**Trypanosoma cruzi CYP51, Sterol 14-alpha demethylase [Q7Z1V1]**

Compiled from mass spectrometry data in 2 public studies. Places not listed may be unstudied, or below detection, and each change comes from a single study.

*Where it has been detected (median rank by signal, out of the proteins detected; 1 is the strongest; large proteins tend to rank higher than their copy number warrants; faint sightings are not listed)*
  epimastigotes  rank 140 of 7500 (1 study)
  trypomastigotes  rank 190 of 3400 (1 study)
  amastigotes  rank 330 of 4700 (1 study)
  cultured cells  rank 390 of 1900 (1 study)
  cultured cells  rank 520 of 1900 (1 study)

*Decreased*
  amastigote vs epimastigote stage [Trypanosoma cruzi CL Brener parasites]: 3.2x (n=8)